**Protein abundance in mouse splenic plasmacytoid dendritic cells [1-290 of 5806]**

Plasmacytoid dendritic cells (pDCs) are immune sentinels that sense viral nucleic acids through endosomal Toll-like receptors and secrete large amounts of type I interferon. Here pDCs were sorted by flow cytometry directly from the spleens of naive C57BL/6 mice as CD11c-intermediate, CD317+ and Siglec-H+ cells lacking T- and B-cell markers, then lysed and measured by label-free data-independent mass spectrometry. The study centres on why these cells carry so much transferrin receptor. Despite high transferrin uptake, pDCs did not accumulate more iron than conventional dendritic cells, and altering iron availability did not change their interferon production. This departs from the usual view of the receptor as a sign of iron demand.

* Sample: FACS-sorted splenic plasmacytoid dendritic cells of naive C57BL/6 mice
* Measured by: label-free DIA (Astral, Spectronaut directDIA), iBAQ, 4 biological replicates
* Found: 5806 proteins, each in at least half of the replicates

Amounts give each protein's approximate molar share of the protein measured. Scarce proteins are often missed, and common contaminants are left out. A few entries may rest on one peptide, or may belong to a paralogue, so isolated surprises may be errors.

1. H4c1 – Histone H4 [12%]
2. H2bc7 – Histone H2B type 1-F/J/L [8.1%]
3. H1-3 – Histone H1.3 [3.2%]
4. H3c1 – Histone H3.1 [1.8%]
5. Actb – Actin, cytoplasmic 1 [1.4%]
6. H1-5 – Histone H1.5 [0.97%]
7. H1-4 – Histone H1.4 [0.88%]
8. Cfl1 – Cofilin-1 [0.88%]
9. Rps27a – Ubiquitin-ribosomal protein eS31 fusion protein [0.79%]
10. Pfn1 – Profilin-1 [0.7%]
11. Ppia – Peptidyl-prolyl cis-trans isomerase A [0.59%]
12. Hmgb1 – High mobility group protein B1 [0.49%]
13. H1-2 – Histone H1.2 [0.47%]
14. Ptma – Prothymosin alpha [0.46%]
15. Tagln2 – Transgelin-2 [0.44%]
16. Macroh2a1 – Core histone macro-H2A.1 [0.44%]
17. Lcp1 – Plastin-2 [0.42%]
18. H1-1 – Histone H1.1 [0.4%]
19. Arhgdia – Rho GDP-dissociation inhibitor 1 [0.39%]
20. Coro1a – Coronin-1A [0.36%]
21. Gapdh – Glyceraldehyde-3-phosphate dehydrogenase [0.36%]
22. Hspa5 – Endoplasmic reticulum chaperone BiP [0.36%]
23. Rhoa – Transforming protein RhoA [0.35%]
24. Tuba1b – Tubulin alpha-1B chain [0.34%]
25. Eef1a1 – Elongation factor 1-alpha 1 [0.33%]
26. Eif5a – Eukaryotic translation initiation factor 5A-1 [0.31%]
27. Rps20 – Small ribosomal subunit protein uS10 [0.3%, seen in 3 of 4]
28. Hnrnpa2b1 – Heterogeneous nuclear ribonucleoproteins A2/B1 [0.3%]
29. Arhgdib – Rho GDP-dissociation inhibitor 2 [0.3%]
30. Taldo1 – Transaldolase [0.29%]
31. Ywhag – 14-3-3 protein gamma [0.29%]
32. Hmgb2 – High mobility group protein B2 [0.28%]
33. Rpl14 – Large ribosomal subunit protein eL14 [0.28%]
34. Ywhaz – 14-3-3 protein zeta/delta [0.28%]
35. Nme2 – Nucleoside diphosphate kinase B [0.27%]
36. Prdx1 – Peroxiredoxin-1 [0.27%]
37. Hsp90b1 – Endoplasmin [0.27%]
38. Sh3bgrl3 – SH3 domain-binding glutamic acid-rich-like protein 3 [0.27%]
39. Hnrnpa3 – Heterogeneous nuclear ribonucleoprotein A3 [0.26%]
40. Hsp90ab1 – Heat shock protein HSP 90-beta [0.25%]
41. Pdia3 – Protein disulfide-isomerase A3 [0.25%]
42. Rpl35 – Large ribosomal subunit protein uL29 [0.24%]
43. Rps25 – Small ribosomal subunit protein eS25 [0.23%]
44. Psme1 – Proteasome activator complex subunit 1 [0.23%]
45. Ywhae – 14-3-3 protein epsilon [0.23%]
46. Arpc4 – Actin-related protein 2/3 complex subunit 4 [0.22%]
47. Atp5f1b – ATP synthase F(1) complex catalytic subunit beta, mitochondrial [0.22%]
48. Mdh1 – Malate dehydrogenase, cytoplasmic [0.22%]
49. Anp32a – Acidic leucine-rich nuclear phosphoprotein 32 family member A [0.22%]
50. Tkt – Transketolase [0.22%]
51. Hspa8 – Heat shock cognate 71 kDa protein [0.21%]
52. Ptms – Parathymosin [0.2%]
53. Prdx5 – Peroxiredoxin-5, mitochondrial [0.2%]
54. Sub1 – Activated RNA polymerase II transcriptional coactivator p15 [0.2%]
55. Slc25a5 – ADP/ATP translocase 2 [0.2%]
56. Hnrnpu – Heterogeneous nuclear ribonucleoprotein U [0.19%]
57. Mdh2 – Malate dehydrogenase, mitochondrial [0.19%]
58. Eno1 – Alpha-enolase [0.19%]
59. Rpl30 – Large ribosomal subunit protein eL30 [0.19%]
60. Rps13 – Small ribosomal subunit protein uS15 [0.19%]
61. Atp5f1a – ATP synthase F(1) complex subunit alpha, mitochondrial [0.19%]
62. Lsp1 – Lymphocyte-specific protein 1 [0.19%]
63. Calr – Calreticulin [0.18%]
64. Kctd12 – BTB/POZ domain-containing protein KCTD12 [0.18%]
65. Rpl22 – Large ribosomal subunit protein eL22 [0.18%]
66. Hmgn2 – Non-histone chromosomal protein HMG-17 [0.18%]
67. Rpl7 – Large ribosomal subunit protein uL30 [0.18%]
68. Rpl18 – Large ribosomal subunit protein eL18 [0.18%]
69. Vim – Vimentin [0.18%]
70. Ppib – Peptidyl-prolyl cis-trans isomerase B [0.17%]
71. Rps8 – Small ribosomal subunit protein eS8 [0.17%]
72. Rpl23a – Large ribosomal subunit protein uL23 [0.17%]
73. Rps19 – Small ribosomal subunit protein eS19 [0.17%]
74. Rps6 – Small ribosomal subunit protein eS6 [0.16%]
75. Rps14 – Small ribosomal subunit protein uS11 [0.16%]
76. Fth1 – Ferritin heavy chain [0.15%]
77. Rpl27a – Large ribosomal subunit protein uL15 [0.15%]
78. Actr2 – Actin-related protein 2 [0.15%]
79. Rac1 – Ras-related C3 botulinum toxin substrate 1 [0.15%]
80. Hnrnpk – Heterogeneous nuclear ribonucleoprotein K [0.15%]
81. Ldha – L-lactate dehydrogenase A chain [0.15%]
82. Lgals1 – Galectin-1 [0.15%]
83. Rpl4 – Large ribosomal subunit protein uL4 [0.15%]
84. Hspa2 – Heat shock-related 70 kDa protein 2 [0.15%]
85. Rpl13 – Large ribosomal subunit protein eL13 [0.15%]
86. Rps3 – Small ribosomal subunit protein uS3 [0.15%]
87. Lmnb1 – Lamin-B1 [0.15%]
88. Rpsa – Small ribosomal subunit protein uS2 [0.15%]
89. Rps3a – Small ribosomal subunit protein eS1 [0.15%]
90. Pkm – Pyruvate kinase PKM [0.14%]
91. Rpl27 – Large ribosomal subunit protein eL27 [0.14%]
92. Rps18 – Small ribosomal subunit protein uS13 [0.14%]
93. P4hb – Protein disulfide-isomerase [0.14%]
94. Ftl1 – Ferritin light chain 1 [0.14%]
95. Rpl10a – Large ribosomal subunit protein uL1 [0.14%]
96. Rps12 – Small ribosomal subunit protein eS12 [0.14%]
97. Set – Protein SET [0.13%]
98. Snrpd3 – Small nuclear ribonucleoprotein Sm D3 [0.13%]
99. Eef2 – Elongation factor 2 [0.13%]
100. Rps9 – Small ribosomal subunit protein uS4 [0.13%]
101. Tubb4b – Tubulin beta-4B chain [0.13%]
102. Rps17 – Small ribosomal subunit protein eS17 [0.13%]
103. Rps4x – Small ribosomal subunit protein eS4 [0.13%]
104. Rplp2 – Large ribosomal subunit protein P2 [0.13%]
105. Gpx1 – Glutathione peroxidase 1 [0.13%]
106. Rpl31 – Large ribosomal subunit protein eL31 [0.13%]
107. Clic1 – Chloride intracellular channel protein 1 [0.12%]
108. Actr3 – Actin-related protein 3 [0.12%]
109. Cbx3 – Chromobox protein homolog 3 [0.12%]
110. Rps16 – Small ribosomal subunit protein uS9 [0.12%]
111. Rpl7a – Large ribosomal subunit protein eL8 [0.12%]
112. S100a9 – Protein S100-A9 [0.12%]
113. Rpl6 – Large ribosomal subunit protein eL6 [0.12%]
114. Tma7 – Translation machinery-associated protein 7 [0.12%, seen in 3 of 4]
115. Rps7 – Small ribosomal subunit protein eS7 [0.12%]
116. Rpl36 – Large ribosomal subunit protein eL36 [0.12%]
117. Cycs – Cytochrome c, somatic [0.11%]
118. Ube2l3 – Ubiquitin-conjugating enzyme E2 L3 [0.11%]
119. Gsn – Gelsolin [0.11%]
120. Rap1a – Ras-related protein Rap-1A [0.11%]
121. Ctsb – Cathepsin B [0.11%]
122. H1-0 – Histone H1.0 [0.11%]
123. Pgk1 – Phosphoglycerate kinase 1 [0.11%]
124. Rpl12 – Large ribosomal subunit protein uL11 [0.11%]
125. Vcp – Transitional endoplasmic reticulum ATPase [0.11%]
126. Tmsb4x – Thymosin beta-4 [0.11%]
127. Arpc3 – Actin-related protein 2/3 complex subunit 3 [0.11%]
128. Abracl – Costars family protein ABRACL [0.11%]
129. Pdia6 – Protein disulfide-isomerase A6 [0.11%]
130. Rplp0 – Large ribosomal subunit protein uL10 [0.11%]
131. Psma7 – Proteasome subunit alpha type-7 [0.1%]
132. Cdc42 – Cell division control protein 42 homolog [0.1%]
133. Hdgf – Hepatoma-derived growth factor [0.1%]
134. Park7 – Parkinson disease protein 7 homolog [0.1%]
135. Rps26 – Small ribosomal subunit protein eS26 [0.1%]
136. Prdx2 – Peroxiredoxin-2 [0.1%]
137. Ran – GTP-binding nuclear protein Ran [0.1%]
138. Myl6 – Myosin light polypeptide 6 [0.1%]
139. Hnrnpa1 – Heterogeneous nuclear ribonucleoprotein A1 [0.1%]
140. Arpc5 – Actin-related protein 2/3 complex subunit 5 [0.096%]
141. Tpm3 – Tropomyosin alpha-3 chain [0.095%]
142. Hspd1 – 60 kDa heat shock protein, mitochondrial [0.094%]
143. Rac2 – Ras-related C3 botulinum toxin substrate 2 [0.094%]
144. Hnrnpf – Heterogeneous nuclear ribonucleoprotein F [0.094%]
145. Gdi2 – Rab GDP dissociation inhibitor beta [0.093%]
146. Manf – Mesencephalic astrocyte-derived neurotrophic factor [0.093%]
147. Psme2 – Proteasome activator complex subunit 2 [0.093%]
148. Rpl8 – Large ribosomal subunit protein uL2 [0.093%]
149. Rpl23 – Large ribosomal subunit protein uL14 [0.092%]
150. Rps15a – Small ribosomal subunit protein uS8 [0.092%]
151. Rab8a – Ras-related protein Rab-8A [0.092%]
152. Rps27l – Small ribosomal subunit protein eS27-like [0.092%]
153. Srsf1 – Serine/arginine-rich splicing factor 1 [0.092%]
154. Rpl38 – Large ribosomal subunit protein eL38 [0.092%]
155. Plac8 – Placenta-specific gene 8 protein [0.091%, seen in 3 of 4]
156. Sod1 – Superoxide dismutase [Cu-Zn] [0.091%]
157. Hbb-b1 – Hemoglobin subunit beta-1 [0.09%]
158. Cap1 – Adenylyl cyclase-associated protein 1 [0.09%]
159. Rpl26 – Large ribosomal subunit protein uL24 [0.09%]
160. Arpc2 – Actin-related protein 2/3 complex subunit 2 [0.09%]
161. Tardbp – TAR DNA-binding protein 43 [0.09%]
162. Capza1 – F-actin-capping protein subunit alpha-1 [0.089%]
163. Snrpd2 – Small nuclear ribonucleoprotein Sm D2 [0.089%]
164. Hsp90aa1 – Heat shock protein HSP 90-alpha [0.088%]
165. Rps11 – Small ribosomal subunit protein uS17 [0.087%]
166. Rps10 – Small ribosomal subunit protein eS10 [0.087%]
167. Npm1 – Nucleophosmin [0.086%]
168. Rpl29 – Large ribosomal subunit protein eL29 [0.086%]
169. Rps28 – Small ribosomal subunit protein eS28 [0.086%]
170. Anxa5 – Annexin A5 [0.086%]
171. Serbp1 – SERPINE1 mRNA-binding protein 1 [0.085%]
172. Etfa – Electron transfer flavoprotein subunit alpha, mitochondrial [0.085%]
173. Anxa6 – Annexin A6 [0.085%]
174. Cotl1 – Coactosin-like protein [0.085%]
175. Ywhaq – 14-3-3 protein theta [0.084%]
176. Hnrnpc – Heterogeneous nuclear ribonucleoproteins C1/C2 [0.084%]
177. Myh9 – Myosin-9 [0.084%]
178. Psma1 – Proteasome subunit alpha type-1 [0.084%]
179. Alb – Albumin [0.084%]
180. Ncl – Nucleolin [0.083%]
181. Hcls1 – Hematopoietic lineage cell-specific protein [0.083%]
182. Aldh2 – Aldehyde dehydrogenase, mitochondrial [0.083%]
183. Anxa2 – Annexin A2 [0.083%]
184. Capzb – F-actin-capping protein subunit beta [0.082%]
185. Myl12b – Myosin regulatory light chain 12B [0.081%]
186. Arpc1b – Actin-related protein 2/3 complex subunit 1B [0.081%]
187. Msn – Moesin [0.081%]
188. Srsf2 – Serine/arginine-rich splicing factor 2 [0.081%]
189. Nono – Non-POU domain-containing octamer-binding protein [0.081%]
190. Rpl35a – Large ribosomal subunit protein eL33 [0.08%]
191. Hnrnpab – Heterogeneous nuclear ribonucleoprotein A/B [0.08%]
192. Aldoa – Fructose-bisphosphate aldolase A [0.08%]
193. Rdx – Radixin [0.079%]
194. Prdx6 – Peroxiredoxin-6 [0.079%]
195. Rack1 – Small ribosomal subunit protein RACK1 [0.078%]
196. Etfb – Electron transfer flavoprotein subunit beta [0.078%]
197. Samhd1 – Deoxynucleoside triphosphate triphosphohydrolase SAMHD1 [0.078%]
198. Pebp1 – Phosphatidylethanolamine-binding protein 1 [0.078%]
199. Ddx17 – Probable ATP-dependent RNA helicase DDX17 [0.077%]
200. Rpl17 – Large ribosomal subunit protein uL22 [0.077%]
201. Sfpq – Splicing factor, proline- and glutamine-rich [0.077%]
202. Pdia4 – Protein disulfide-isomerase A4 [0.076%]
203. S100a4 – Protein S100-A4 [0.076%]
204. Erp29 – Endoplasmic reticulum resident protein 29 [0.075%]
205. Rps5 – Small ribosomal subunit protein uS7 [0.074%]
206. Pcbp2 – Poly(rC)-binding protein 2 [0.074%]
207. Fkbp2 – Peptidyl-prolyl cis-trans isomerase FKBP2 [0.074%]
208. Akr1b1 – Aldo-keto reductase family 1 member B1 [0.074%]
209. Hnrnpul2 – Heterogeneous nuclear ribonucleoprotein U-like protein 2 [0.072%]
210. Capg – Macrophage-capping protein [0.072%]
211. Atp5pd – ATP synthase peripheral stalk subunit d, mitochondrial [0.072%]
212. Rpl11 – Large ribosomal subunit protein uL5 [0.072%]
213. Tmpo – Lamina-associated polypeptide 2, isoforms beta/delta/epsilon/gamma [0.072%]
214. Dbnl – Drebrin-like protein [0.072%]
215. Wdr1 – WD repeat-containing protein 1 [0.071%]
216. Ssr4 – Translocon-associated protein subunit delta [0.071%]
217. Hnrnpl – Heterogeneous nuclear ribonucleoprotein L [0.07%]
218. Ywhab – 14-3-3 protein beta/alpha [0.069%]
219. Pcbp1 – Poly(rC)-binding protein 1 [0.069%]
220. Rps2 – Small ribosomal subunit protein uS5 [0.068%]
221. Aco2 – Aconitate hydratase, mitochondrial [0.068%]
222. Sumo2 – Small ubiquitin-related modifier 2 [0.068%]
223. Rps15 – Small ribosomal subunit protein uS19 [0.068%]
224. Ptbp1 – Polypyrimidine tract-binding protein 1 [0.067%]
225. Rpl34 – Large ribosomal subunit protein eL34 [0.067%, seen in 3 of 4]
226. Rpl19 – Large ribosomal subunit protein eL19 [0.066%]
227. Psmb3 – Proteasome subunit beta type-3 [0.066%]
228. Cox4i1 – Cytochrome c oxidase subunit 4 isoform 1, mitochondrial [0.066%]
229. Rpl5 – Large ribosomal subunit protein uL18 [0.066%]
230. Got2 – Aspartate aminotransferase, mitochondrial [0.065%]
231. Lbr – Delta(14)-sterol reductase LBR [0.065%]
232. Phb1 – Prohibitin 1 [0.065%]
233. Ngp – Neutrophilic granule protein [0.065%]
234. Capza2 – F-actin-capping protein subunit alpha-2 [0.065%]
235. Cs – Citrate synthase, mitochondrial [0.064%]
236. Ddx39a – ATP-dependent RNA helicase DDX39A [0.064%]
237. Idh2 – Isocitrate dehydrogenase [NADP], mitochondrial [0.064%]
238. Canx – Calnexin [0.064%]
239. Cd74 – H-2 class II histocompatibility antigen gamma chain [0.064%]
240. Pgam1 – Phosphoglycerate mutase 1 [0.063%]
241. Rpl13a – Large ribosomal subunit protein uL13 [0.063%]
242. Lasp1 – LIM and SH3 domain protein 1 [0.063%]
243. Sarnp – SAP domain-containing ribonucleoprotein [0.063%]
244. Snrpe – Small nuclear ribonucleoprotein E [0.062%]
245. Atp5mf – ATP synthase F(0) complex subunit f, mitochondrial [0.062%]
246. Rpl9 – Large ribosomal subunit protein uL6 [0.062%]
247. Pycard – Apoptosis-associated speck-like protein containing a CARD [0.062%]
248. Tmed10 – Transmembrane emp24 domain-containing protein 10 [0.061%]
249. Hba – Hemoglobin subunit alpha [0.06%]
250. Acadl – Long-chain specific acyl-CoA dehydrogenase, mitochondrial [0.06%]
251. Rpl39 – Large ribosomal subunit protein eL39 [0.06%, seen in 3 of 4]
252. Nt5c – 5'(3')-deoxyribonucleotidase, cytosolic type [0.059%]
253. Rab7a – Ras-related protein Rab-7a [0.058%]
254. Nme1 – Nucleoside diphosphate kinase A [0.058%]
255. Rpl3 – Large ribosomal subunit protein uL3 [0.058%]
256. Psap – Prosaposin [0.058%]
257. Rnh1 – Ribonuclease inhibitor [0.058%]
258. Amy2a5 – Pancreatic alpha-amylase 2a5 [0.057%]
259. Cct3 – T-complex protein 1 subunit gamma [0.057%]
260. Psma3 – Proteasome subunit alpha type-3 [0.057%]
261. Psma5 – Proteasome subunit alpha type-5 [0.057%]
262. Snrpd1 – Small nuclear ribonucleoprotein Sm D1 [0.057%]
263. Iqgap1 – Ras GTPase-activating-like protein IQGAP1 [0.056%]
264. Gnb2 – Guanine nucleotide-binding protein G(I)/G(S)/G(T) subunit beta-2 [0.055%]
265. Rpl15 – Large ribosomal subunit protein eL15 [0.055%]
266. Gnai2 – Guanine nucleotide-binding protein G(i) subunit alpha-2 [0.055%]
267. Rbmx – RNA-binding motif protein, X chromosome [0.055%]
268. Hyou1 – Hypoxia up-regulated protein 1 [0.054%]
269. Impa1 – Inositol monophosphatase 1 [0.054%]
270. Tpt1 – Translationally-controlled tumor protein [0.054%]
271. Rab11b – Ras-related protein Rab-11B [0.054%]
272. Eif4a2 – Eukaryotic initiation factor 4A-II [0.054%]
273. Cct8 – T-complex protein 1 subunit theta [0.053%]
274. Psma6 – Proteasome subunit alpha type-6 [0.053%]
275. Uqcrc1 – Cytochrome b-c1 complex subunit 1, mitochondrial [0.053%]
276. Vdac1 – Non-selective voltage-gated ion channel VDAC1 [0.053%]
277. Vdac2 – Non-selective voltage-gated ion channel VDAC2 [0.053%]
278. Hmga1 – High mobility group protein HMG-I/HMG-Y [0.053%]
279. Gmfb – Glia maturation factor beta [0.053%]
280. Skp1 – S-phase kinase-associated protein 1 [0.052%]
281. Ranbp1 – Ran-specific GTPase-activating protein [0.052%]
282. Nucks1 – Nuclear ubiquitous casein and cyclin-dependent kinase substrate 1 [0.052%]
283. Tubb2a – Tubulin beta-2A chain [0.051%]
284. Lrrc59 – Leucine-rich repeat-containing protein 59 [0.051%]
285. Coro1b – Coronin-1B [0.051%]
286. Rpl24 – Large ribosomal subunit protein eL24 [0.051%]
287. Hnrnph1 – Heterogeneous nuclear ribonucleoprotein H [0.051%]
288. Rpn1 – Dolichyl-diphosphooligosaccharide--protein glycosyltransferase subunit 1 [0.05%]
289. Rpl10 – Large ribosomal subunit protein uL16 [0.05%]
290. Psmb10 – Proteasome subunit beta type-10 [0.05%]

Core and linker histones, cytoplasmic actin and actin regulators such as cofilin, profilin and plastin-2 head the list, which is typical of a small, nucleus-rich leukocyte. Coronin-1A and Rho GDP-dissociation inhibitor 2, both largely restricted to blood cells, rank among the most abundant proteins.